# Pseudomonas aeruginosa Endonuclease/exonuclease/phosphatase domain-containing protein (PA5488)

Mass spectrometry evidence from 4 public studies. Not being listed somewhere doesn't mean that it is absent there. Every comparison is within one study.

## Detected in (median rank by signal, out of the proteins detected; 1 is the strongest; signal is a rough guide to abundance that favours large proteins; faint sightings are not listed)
cultured cells (Pseudomonas aeruginosa with Pseudomonas phage WCHPA-P1)  no. 1800 of 3400 (1 study)
cultured cells  no. 2000 of 3900 (3 studies, 1800 to 2400)

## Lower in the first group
oxaborole-resistant mutant 10 vs wild type [Pseudomonas aeruginosa cultured in LB medium to early stationary phase]: 1.7× (n=4)
oxaborole-resistant mutant 11 vs wild type [Pseudomonas aeruginosa cultured in LB medium to early stationary phase]: 1.5× (n=4)